1,1-Kestotetraose

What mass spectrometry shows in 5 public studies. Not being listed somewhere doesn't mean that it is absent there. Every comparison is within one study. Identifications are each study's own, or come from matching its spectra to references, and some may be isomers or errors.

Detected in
- edible part (Allium cepa); 1 study
- edible part (Allium sativum); 1 study
- feces (Mus musculus); 1 study
- cecum (Mus musculus with Escherichia coli); 1 study
- cecal contents (Mus musculus); 1 study
- colon mucosa (Mus musculus); 1 study
- feces (microbial community with Homo sapiens); 1 study